**Kdsr – 3-dehydrosphinganine reductase, Rattus norvegicus**

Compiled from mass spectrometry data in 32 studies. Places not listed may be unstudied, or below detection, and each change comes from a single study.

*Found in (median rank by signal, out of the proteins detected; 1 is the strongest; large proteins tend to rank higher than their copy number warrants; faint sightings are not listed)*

R28 cells  no. 960 of 4200 (1 study)
cultured neuronal cells  no. 1500 of 6300 (1 study)
lung  no. 1800 of 7600 (2 studies, 1700 to 1900)
PC12 cells  no. 1300 of 3600 (1 study)
bone marrow mesenchymal stromal cells  no. 2100 of 7300 (1 study)
astrocytes  no. 1600 of 3700 (1 study)
NR8383 cells  no. 2200 of 6000 (1 study)
cardiomyocytes  no. 2300 of 5500 (1 study)
spinal cord  no. 2700 of 6700 (2 studies, 840 to 4600)
heart primordium  no. 2900 of 7200 (1 study)
oligodendrocyte precursor cells  no. 2100 of 3400 (1 study)
atrial cardiomyocytes  no. 2500 of 4400 (1 study)
liver  no. 2300 of 3700 (3 studies, 1800 to 3200)
glomerulus  no. 3100 of 6200 (1 study)
primitive heart tube  no. 3500 of 7100 (1 study)
trigeminal ganglion  no. 3000 of 4800 (1 study)
submandibular gland  no. 3100 of 4700 (1 study)
neurointermediate lobe of pituitary  no. 3900 of 7400 (2 studies, 3800 to 4100)
INS-1E cells  no. 4800 of 10000 (1 study)
hippocampus  no. 4100 of 6800 (2 studies, 3200 to 5000)
kidney tubules  no. 3900 of 5900 (1 study)
right atrium  no. 3900 of 5700 (1 study)
frontal cortex  no. 4200 of 6700 (1 study)
heart  no. 4300 of 6700 (1 study)

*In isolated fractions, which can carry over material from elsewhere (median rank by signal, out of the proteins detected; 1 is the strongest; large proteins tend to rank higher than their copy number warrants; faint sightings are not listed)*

L6 myoblasts, membranes  no. 710 of 6200 (1 study)
liver, microsomes  no. 840 of 5400 (1 study)

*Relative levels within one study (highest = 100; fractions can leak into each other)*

lung 100, testis 17, kidney 17
fractions of INS-1E cells: membranes 100, whole 45, nucleus 17

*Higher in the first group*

angiotumoroids of primary rat breast tumor cells co-cultured with adipose-derived microvascular fragments in low-attachment culture vs spheroids of rat adipose-derived microvascular fragments grown in low-attachment culture | angiotumoroid (tumor cells plus microvascular fragments) vs microvascular fragment spheroid | 1.6-fold (n=4)
neonatal rat ventricular myocytes in culture | Tbx18 transduction vs GFP transduction | 1.3-fold (n=5)
primary oligodendrocyte precursor cells from neonatal rat cortex, differentiated in culture | 6 days of differentiation vs undifferentiated | 2.2-fold (n=2)

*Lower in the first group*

membrane-enriched fraction of rat L6 myoblast cell line differentiated into myotubes | 3 days of differentiation vs undifferentiated myoblasts | 1.4-fold (n=3)
membrane-enriched fraction of rat L6 myoblast cell line differentiated into myotubes | 7-day myotubes vs undifferentiated myoblasts | 1.5-fold (n=3)

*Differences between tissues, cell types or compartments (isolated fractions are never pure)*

Rattus norvegicus INS-1E cells | membrane fraction vs total lysate | 1.8-fold higher (n=3)
Rattus norvegicus INS-1E cells | nucleus vs total lysate | 2.7-fold lower (n=3)
Rattus norvegicus | lung vs kidney | 5.1-fold higher (n=4)